## NCU09572 (Actin-related protein 2/3 complex subunit 3), Neurospora crassa

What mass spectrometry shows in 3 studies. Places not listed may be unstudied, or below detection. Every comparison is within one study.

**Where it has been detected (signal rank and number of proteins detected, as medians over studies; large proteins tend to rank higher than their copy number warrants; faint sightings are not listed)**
- mycelium [#1100 of 3600 (1 study)]
- conidia [#1200 of 3600 (1 study)]
- cultured cells [#1600 of 3200 (2 studies, 1200 to 1900)]